Bos taurus Lupus La protein homolog (SSB)

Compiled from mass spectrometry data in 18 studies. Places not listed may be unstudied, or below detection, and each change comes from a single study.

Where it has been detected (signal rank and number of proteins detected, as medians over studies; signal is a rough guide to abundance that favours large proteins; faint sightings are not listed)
testis — no. 280 of 4400 (1 study)
MDBK cells (Bos taurus with Caprine alphaherpesvirus 1) — no. 300 of 3100 (1 study)
MDBK cells — no. 320 of 3100 (1 study)
blastocyst — no. 300 of 2200 (2 studies, 280 to 320)
granulosa cells — no. 500 of 4100 (1 study)
submandibular gland — no. 460 of 3100 (1 study)
peripheral blood lymphocytes — no. 420 of 1900 (1 study)
rumen epithelium — no. 570 of 3000 (1 study)
myoblasts — no. 740 of 4800 (1 study)
anterior pituitary — no. 670 of 3800 (1 study)
corpus luteum — no. 480 of 1700 (1 study)
kidney — no. 970 of 5200 (1 study)
endometrial epithelial cells — no. 560 of 1700 (1 study)
arcuate nucleus — no. 940 of 4300 (1 study)
cumulus cells — no. 680 of 2100 (1 study)
vitreous humor — no. 550 of 1200 (1 study)
soft palate epithelial cells (Bos taurus with Foot-and-mouth disease virus) — no. 900 of 2400 (1 study)
embryo — no. 780 of 1700 (1 study)
8-12 cell embryo — no. 1000 of 1600 (1 study)

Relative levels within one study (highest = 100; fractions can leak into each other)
blastocyst 100, 8-12 cell embryo 24, 4-6 cell embryo 11

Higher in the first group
blastocyst vs 8-12 cell stage — pools of 4 in vivo-developed embryos from Holstein donor cows — 12× (n=4)

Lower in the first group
pregnancy month >7 vs month 1-2 — corpus luteum of German Fleckvieh dairy cows — 1.5× (n=8)
conventional differentiation medium vs undifferentiated myoblasts in myoblast medium — primary bovine myoblast lines derived from skeletal muscle and expanded in culture — 2.5× (n=2)